Title: Seed lipids of an Arabidopsis thaliana transgenic line compared with wild type

Seeds of Arabidopsis thaliana transgenic line 133, which carries an introduced gene, were compared with wild-type seeds by untargeted reversed-phase LC-MS lipid profiling in positive ionization mode. The study does not name the introduced gene. Its stated interests include central carbon metabolites such as pyruvate, fumarate, malate and glyoxylate, as well as pigments and lipids.

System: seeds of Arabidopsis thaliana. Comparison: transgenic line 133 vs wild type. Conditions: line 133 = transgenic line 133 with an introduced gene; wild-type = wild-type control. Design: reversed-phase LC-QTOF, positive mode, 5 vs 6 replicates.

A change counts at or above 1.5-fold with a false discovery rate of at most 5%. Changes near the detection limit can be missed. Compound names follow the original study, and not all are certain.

Of 35 compounds compared, none was higher and 2 lower in “line 133” than in “wild-type”.

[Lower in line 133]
Metabolite	Factor
TG 56:8	1.9-fold
TG 52:6	1.6-fold

Two triacylglycerols pass the test, both highly unsaturated species that are lower in the transgenic seeds. Because the introduced gene is unspecified, these differences cannot be assigned to a particular gene function, and insertion effects specific to this line cannot be excluded.